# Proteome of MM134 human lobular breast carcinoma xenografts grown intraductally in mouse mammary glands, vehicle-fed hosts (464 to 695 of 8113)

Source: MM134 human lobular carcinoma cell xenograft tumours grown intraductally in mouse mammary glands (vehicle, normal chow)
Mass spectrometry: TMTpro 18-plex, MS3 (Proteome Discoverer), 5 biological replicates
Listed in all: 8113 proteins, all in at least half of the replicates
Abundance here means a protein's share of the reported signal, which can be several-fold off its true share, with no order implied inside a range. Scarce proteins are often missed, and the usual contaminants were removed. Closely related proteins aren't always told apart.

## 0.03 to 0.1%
Acadl – Long-chain specific acyl-CoA dehydrogenase, mitochondrial from Mus musculus
ACADM – Medium-chain specific acyl-CoA dehydrogenase, mitochondrial from Homo sapiens
Acat1 – Acetyl-CoA acetyltransferase, mitochondrial from Mus musculus
ACSF2 – Medium-chain acyl-CoA ligase ACSF2, mitochondrial from Homo sapiens
Acsl1 – Long-chain-fatty-acid--CoA ligase 1 from Mus musculus
ACSL3 – Fatty acid CoA ligase Acsl3 from Homo sapiens
Actn3 – Alpha-actinin-3 from Mus musculus
ACY1 – Aminoacylase-1 from Homo sapiens
ADH5 – Alcohol dehydrogenase class-3 from Homo sapiens
AHCYL1 – S-adenosylhomocysteine hydrolase-like protein 1 from Homo sapiens
AIMP1 – Aminoacyl tRNA synthase complex-interacting multifunctional protein 1 from Homo sapiens
Akr1b1 – Aldo-keto reductase family 1 member B1 from Mus musculus
AKR7A3 – Aldo-keto reductase family 7 member A3 from Homo sapiens
ALB – Albumin from Homo sapiens
Aldh1l1 – Cytosolic 10-formyltetrahydrofolate dehydrogenase from Mus musculus
ALDH4A1 – Delta-1-pyrroline-5-carboxylate dehydrogenase, mitochondrial from Homo sapiens
ANK3 – Ankyrin-3 from Homo sapiens
ANP32B – Acidic leucine-rich nuclear phosphoprotein 32 family member B from Homo sapiens
Anxa5 – Annexin A5 from Mus musculus
Arhgdib – Rho GDP-dissociation inhibitor 2 from Mus musculus
ARMT1 – Damage-control phosphatase ARMT1 from Homo sapiens
ATP5F1C – ATP synthase F(1) complex subunit gamma, mitochondrial from Homo sapiens
ATP5PB – ATP synthase peripheral stalk subunit b, mitochondrial from Homo sapiens
ATP5PD – ATP synthase peripheral stalk subunit d, mitochondrial from Homo sapiens
ATP5PO – ATP synthase peripheral stalk subunit OSCP, mitochondrial from Homo sapiens
BANF1 – Barrier-to-autointegration factor from Homo sapiens
BTF3L4 – Transcription factor BTF3 homolog 4 from Homo sapiens
Ca1 – Carbonic anhydrase 1 from Mus musculus
Canx – Calnexin from Mus musculus
CAPG – Macrophage-capping protein from Homo sapiens
CAPZA2 – F-actin-capping protein subunit alpha-2 from Homo sapiens
CAST – Calpastatin from Homo sapiens
Cat – Catalase from Mus musculus
Cav1 – Caveolin-1 from Mus musculus
Cavin2 – Caveolae-associated protein 2 from Mus musculus
CBX1 – Chromobox protein homolog 1 from Homo sapiens
Cd163 – Scavenger receptor cysteine-rich type 1 protein M130 from Mus musculus
Cfb – Complement factor B from Mus musculus
CGN – Cingulin from Homo sapiens
CLIP1 – CAP-Gly domain-containing linker protein 1 from Homo sapiens
CLTB – Clathrin light chain B from Homo sapiens
Cndp2 – Cytosolic non-specific dipeptidase from Mus musculus
CNOT1 – CCR4-NOT transcription complex subunit 1 from Homo sapiens
Col15a1 – Collagen alpha-1(XV) chain from Mus musculus
COL6A3 – Collagen alpha-3(VI) chain from Homo sapiens
COX4I1 – Cytochrome c oxidase subunit 4 isoform 1, mitochondrial from Homo sapiens
CPPED1 – Serine/threonine-protein phosphatase CPPED1 from Homo sapiens
CPT1A – Carnitine O-palmitoyltransferase 1, liver isoform from Homo sapiens
CRABP2 – Cellular retinoic acid-binding protein 2 from Homo sapiens
CSTB – Cystatin-B from Homo sapiens
CUL3 – Cullin-3 from Homo sapiens
Cyrib – CYFIP-related Rac1 interactor B from Mus musculus
DDAH2 – Putative hydrolase DDAH2 from Homo sapiens
DDX1 – ATP-dependent RNA helicase DDX1 from Homo sapiens
DDX23 – Probable ATP-dependent RNA helicase DDX23 from Homo sapiens
DIDO1 – Death-inducer obliterator 1 from Homo sapiens
DKC1 – H/ACA ribonucleoprotein complex subunit DKC1 from Homo sapiens
DNAJA4 – DnaJ homolog subfamily A member 4 from Homo sapiens
ECI2 – Enoyl-CoA delta isomerase 2 from Homo sapiens
Eea1 – Early endosome antigen 1 from Mus musculus
Ehd2 – EH domain-containing protein 2 from Mus musculus
EIF4G2 – Eukaryotic translation initiation factor 4 gamma 2 from Homo sapiens
ELAPOR1 – Endosome/lysosome-associated apoptosis and autophagy regulator 1 from Homo sapiens
ELOC – Elongin-C from Homo sapiens
Eno1 – Alpha-enolase from Mus musculus
EPS15L1 – Epidermal growth factor receptor substrate 15-like 1 from Homo sapiens
ERP29 – Endoplasmic reticulum resident protein 29 from Homo sapiens
ESD – S-formylglutathione hydrolase from Homo sapiens
FAM162A – Protein FAM162A from Homo sapiens
Fbl – rRNA 2'-O-methyltransferase fibrillarin from Mus musculus
Flna – Filamin-A from Mus musculus
FNBP1L – Formin-binding protein 1-like from Homo sapiens
GART – Trifunctional purine biosynthetic protein adenosine-3 from Homo sapiens
GATD3B – Putative glutamine amidotransferase-like class 1 domain-containing protein 3B, mitochondrial from Homo sapiens
GCC2 – GRIP and coiled-coil domain-containing protein 2 from Homo sapiens
GCN1 – Stalled ribosome sensor GCN1 from Homo sapiens
GFPT1 – Glutamine--fructose-6-phosphate aminotransferase [isomerizing] 1 from Homo sapiens
Glod4 – Glyoxalase domain-containing protein 4 from Mus musculus
GOLGA3 – Golgin subfamily A member 3 from Homo sapiens
GORASP2 – Golgi reassembly-stacking protein 2 from Homo sapiens
GOT1 – Aspartate aminotransferase, cytoplasmic from Homo sapiens
GPX1 – Glutathione peroxidase 1 from Homo sapiens
GPX4 – Phospholipid hydroperoxide glutathione peroxidase GPX4 from Homo sapiens
Gsn – Gelsolin from Mus musculus
H1-2 – Histone H1.2 from Homo sapiens
HDGFL2 – Hepatoma-derived growth factor-related protein 2 from Homo sapiens
Hmga1 – High mobility group protein HMG-I/HMG-Y from Mus musculus
HMGCS2 – Hydroxymethylglutaryl-CoA synthase, mitochondrial from Homo sapiens
Hmgn2 – Non-histone chromosomal protein HMG-17 from Mus musculus
HMGN4 – High mobility group nucleosome-binding domain-containing protein 4 from Homo sapiens
Hnrnph1 – Heterogeneous nuclear ribonucleoprotein H from Mus musculus
HNRNPU – Heterogeneous nuclear ribonucleoprotein U from Homo sapiens
HSD17B8 – (3R)-3-hydroxyacyl-CoA dehydrogenase from Homo sapiens
Hspg2 – Basement membrane-specific heparan sulfate proteoglycan core protein from Mus musculus
HTT – Huntingtin from Homo sapiens
HUWE1 – E3 ubiquitin-protein ligase HUWE1 from Homo sapiens
IDH2 – Isocitrate dehydrogenase [NADP], mitochondrial from Homo sapiens
ILF3 – Interleukin enhancer-binding factor 3 from Homo sapiens
IQGAP2 – Ras GTPase-activating-like protein IQGAP2 from Homo sapiens
IRGQ – Immunity-related GTPase family Q protein from Homo sapiens
Itih4 – Inter alpha-trypsin inhibitor, heavy chain 4 from Mus musculus
Kcnab2 – Voltage-gated potassium channel subunit beta-2 from Mus musculus
Ldha – L-lactate dehydrogenase A chain from Mus musculus
LMNA – Prelamin-A/C from Homo sapiens
LONP1 – Lon protease homolog, mitochondrial from Homo sapiens
LYAR – Cell growth-regulating nucleolar protein from Homo sapiens
LYPLA1 – Acyl-protein thioesterase 1 from Homo sapiens
LZTFL1 – Leucine zipper transcription factor-like protein 1 from Homo sapiens
Map4 – Microtubule-associated protein 4 from Mus musculus
MAVS – Mitochondrial antiviral-signaling protein from Homo sapiens
MCM2 – DNA replication licensing factor MCM2 from Homo sapiens
Me1 – NADP-dependent malic enzyme from Mus musculus
MECP2 – Methyl-CpG-binding protein 2 from Homo sapiens
MOGS – Mannosyl-oligosaccharide glucosidase from Homo sapiens
MPST – 3-mercaptopyruvate sulfurtransferase from Homo sapiens
MRPL2 – Large ribosomal subunit protein uL2m from Homo sapiens
MTPN – Myotrophin from Homo sapiens
Myl1 – Myosin light chain 1/3, skeletal muscle isoform from Mus musculus
MYL6 – Myosin light polypeptide 6 from Homo sapiens
NAP1L4 – Nucleosome assembly protein 1-like 4 from Homo sapiens
NCBP1 – Nuclear cap-binding protein subunit 1 from Homo sapiens
Nckap1 – Nck-associated protein 1 from Mus musculus
NDUFAF2 – NADH dehydrogenase [ubiquinone] 1 alpha subcomplex assembly factor 2 from Homo sapiens
NDUFS1 – NADH-ubiquinone oxidoreductase 75 kDa subunit, mitochondrial from Homo sapiens
Nefm – Neurofilament medium polypeptide from Mus musculus
NHLRC2 – NHL repeat-containing protein 2 from Homo sapiens
NHSL3 – NHS-like protein 3 from Homo sapiens
Nid1 – Nidogen-1 from Mus musculus
NQO2 – Ribosyldihydronicotinamide dehydrogenase [quinone] from Homo sapiens
NUCB1 – Nucleobindin-1 from Homo sapiens
NUFIP2 – FMR1-interacting protein NUFIP2 from Homo sapiens
NUP50 – Nuclear pore complex protein Nup50 from Homo sapiens
NUP93 – Nuclear pore complex protein Nup93 from Homo sapiens
Ogn – Mimecan from Mus musculus
PAAF1 – Proteasomal ATPase-associated factor 1 from Homo sapiens
PABPN1 – Polyadenylate-binding protein 2 from Homo sapiens
Palm – Paralemmin-1 from Mus musculus
PBDC1 – Protein PBDC1 from Homo sapiens
Pccb – Propionyl-CoA carboxylase beta chain, mitochondrial from Mus musculus
PCCB – Propionyl-CoA carboxylase beta chain, mitochondrial from Homo sapiens
PDCD4 – Programmed cell death protein 4 from Homo sapiens
PEX19 – Peroxisomal biogenesis factor 19 from Homo sapiens
PFDN6 – Prefoldin subunit 6 from Homo sapiens
PFN2 – Profilin-2 from Homo sapiens
PHB2 – Prohibitin-2 from Homo sapiens
PNPT1 – Polyribonucleotide nucleotidyltransferase 1, mitochondrial from Homo sapiens
PON2 – Serum paraoxonase/arylesterase 2 from Homo sapiens
PPIB – Peptidyl-prolyl cis-trans isomerase B from Homo sapiens
PPIH – Peptidyl-prolyl cis-trans isomerase H from Homo sapiens
PPM1B – Protein phosphatase 1B from Homo sapiens
PPP6R3 – Serine/threonine-protein phosphatase 6 regulatory subunit 3 from Homo sapiens
Prdx1 – Peroxiredoxin-1 from Mus musculus
Prdx2 – Peroxiredoxin-2 from Mus musculus
PRDX5 – Peroxiredoxin-5, mitochondrial from Homo sapiens
Prelp – Prolargin from Mus musculus
PREP – Prolyl endopeptidase from Homo sapiens
PRKAR2A – cAMP-dependent protein kinase type II-alpha regulatory subunit from Homo sapiens
PSIP1 – PC4 and SFRS1-interacting protein from Homo sapiens
PSMA2 – Proteasome subunit alpha type-2 from Homo sapiens
PSMB2 – Proteasome subunit beta type-2 from Homo sapiens
PSMC5 – 26S proteasome regulatory subunit 8 from Homo sapiens
PSMC6 – 26S proteasome regulatory subunit 10B from Homo sapiens
PSME1 – Proteasome activator complex subunit 1 from Homo sapiens
PSPC1 – Paraspeckle component 1 from Homo sapiens
PTBP1 – Polypyrimidine tract-binding protein 1 from Homo sapiens
PTGES3 – Prostaglandin E synthase 3 from Homo sapiens
PUS7 – Pseudouridylate synthase 7 homolog from Homo sapiens
Pvalb – Parvalbumin alpha from Mus musculus
Pygm – Glycogen phosphorylase, muscle form from Mus musculus
RAB10 – Ras-related protein Rab-10 from Homo sapiens
RAB11FIP1 – Rab11 family-interacting protein 1 from Homo sapiens
Rab18 – Ras-related protein Rab-18 from Mus musculus
RAB1A – Ras-related protein Rab-1A from Homo sapiens
RAB5B – Ras-related protein Rab-5B from Homo sapiens
RABEP1 – Rab GTPase-binding effector protein 1 from Homo sapiens
RAC1 – Ras-related C3 botulinum toxin substrate 1 from Homo sapiens
RANBP2 – E3 SUMO-protein ligase RanBP2 from Homo sapiens
RAP1A – Ras-related protein Rap-1A from Homo sapiens
RAP1GDS1 – Rap1 GTPase-GDP dissociation stimulator 1 from Homo sapiens
RARS1 – Arginine--tRNA ligase, cytoplasmic from Homo sapiens
RBBP5 – Retinoblastoma-binding protein 5 from Homo sapiens
RCC1 – Regulator of chromosome condensation from Homo sapiens
RNF213 – E3 ubiquitin-protein ligase RNF213 from Homo sapiens
RPA1 – Replication protein A 70 kDa DNA-binding subunit from Homo sapiens
RPL10 – Large ribosomal subunit protein uL16 from Homo sapiens
RPL11 – Large ribosomal subunit protein uL5 from Homo sapiens
RPL23 – Large ribosomal subunit protein uL14 from Homo sapiens
RPL28 – Large ribosomal subunit protein eL28 from Homo sapiens
RPL31 – Large ribosomal subunit protein eL31 from Homo sapiens
RPS8 – Small ribosomal subunit protein eS8 from Homo sapiens
RRBP1 – Ribosome-binding protein 1 from Homo sapiens
RSL1D1 – Ribosomal L1 domain-containing protein 1 from Homo sapiens
SAFB2 – Scaffold attachment factor B2 from Homo sapiens
SCRIB – Protein scribble homolog from Homo sapiens
SEC22B – Vesicle-trafficking protein SEC22b from Homo sapiens
SEPTIN6 – Septin-6 from Homo sapiens
Serpina6 – Corticosteroid-binding globulin from Mus musculus
SF3A1 – Splicing factor 3A subunit 1 from Homo sapiens
SHTN1 – Shootin-1 from Homo sapiens
Siglec1 – Sialoadhesin from Mus musculus
SLK – STE20-like serine/threonine-protein kinase from Homo sapiens
SMCO3 – Single-pass membrane and coiled-coil domain-containing protein 3 from Homo sapiens
SNRPB – Small nuclear ribonucleoprotein-associated proteins B and B' from Homo sapiens
SNRPD3 – Small nuclear ribonucleoprotein Sm D3 from Homo sapiens
SNX2 – Sorting nexin-2 from Homo sapiens
SPAG9 – C-Jun-amino-terminal kinase-interacting protein 4 from Homo sapiens
Sptan1 – Spectrin alpha chain, non-erythrocytic 1 from Mus musculus
SRP14 – Signal recognition particle 14 kDa protein from Homo sapiens
SRRM1 – Serine/arginine repetitive matrix protein 1 from Homo sapiens
SRRM2 – Serine/arginine repetitive matrix protein 2 from Homo sapiens
SRSF9 – Serine/arginine-rich splicing factor 9 from Homo sapiens
ST13 – Hsc70-interacting protein from Homo sapiens
STAU2 – Double-stranded RNA-binding protein Staufen homolog 2 from Homo sapiens
SUB1 – Activated RNA polymerase II transcriptional coactivator p15 from Homo sapiens
SUGP1 – SURP and G-patch domain-containing protein 1 from Homo sapiens
SUMO2 – Small ubiquitin-related modifier 2 from Homo sapiens
SYNE2 – Nesprin-2 from Homo sapiens
TIAL1 – Nucleolysin TIAR from Homo sapiens
TJP2 – Tight junction protein 2 from Homo sapiens
Tkt – Transketolase from Mus musculus
TKT – Transketolase from Homo sapiens
TNPO1 – Transportin-1 from Homo sapiens
TOR1AIP1 – Torsin-1A-interacting protein 1 from Homo sapiens
Tpm4 – Tropomyosin alpha-4 chain from Mus musculus
VAPB – Vesicle-associated membrane protein-associated protein B/C from Homo sapiens
VAT1 – Synaptic vesicle membrane protein VAT-1 homolog from Homo sapiens
Vwa5a – von Willebrand factor A domain-containing protein 5A from Mus musculus
Xdh – Xanthine dehydrogenase/oxidase from Mus musculus
YLPM1 – YLP motif-containing protein 1 from Homo sapiens
YTHDF3 – YTH domain-containing family protein 3 from Homo sapiens
YWHAQ – 14-3-3 protein theta from Homo sapiens
ZFR – Zinc finger RNA-binding protein from Homo sapiens